# Pre-mRNA polyadenylation factor FIP1 (FIP1) in Saccharomyces cerevisiae

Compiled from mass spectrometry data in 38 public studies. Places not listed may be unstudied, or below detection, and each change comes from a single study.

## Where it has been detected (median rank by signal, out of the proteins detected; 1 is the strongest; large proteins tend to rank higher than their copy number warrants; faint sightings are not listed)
- colonies; no. 1200 of 2500 (1 study)
- cultured cells; no. 2000 of 3700 (31 studies, middle half 1600 to 2300)

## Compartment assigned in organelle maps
- nucleus; yeast cells

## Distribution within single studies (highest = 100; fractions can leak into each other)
- fractions of cultured cells: 50 kDa filter retentate 100, 100 kDa filter retentate 67, 30 kDa filter retentate 34

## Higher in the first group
- prior heat shock vs no heat shock, 1 h glucose starvation, in haploid Saccharomyces cerevisiae cells grown in SCD medium: 2.1-fold (n=4)

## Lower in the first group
- Zeocin vs untreated, in wild-type cells, in whole-cell extract of alpha-factor G1-arrested Saccharomyces cerevisiae cells: 1.6-fold (n=3)

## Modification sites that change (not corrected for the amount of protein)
- S27 phosphorylation (P45976): 8 days of starvation vs exponential growth, both untreated, in Saccharomyces cerevisiae cells grown in SD medium: quantified only in day 8 untreated (n=3)
- S50 phosphorylation (P45976): starvation vs exponential growth, in Saccharomyces cerevisiae BY4741 cells: 1.6-fold higher (n=2)
- T55 phosphorylation (P45976): nitrogen starvation vs exponential growth, wild type, in Saccharomyces cerevisiae wild-type cells grown in synthetic dextrose complete medium: 3-fold lower (n=6)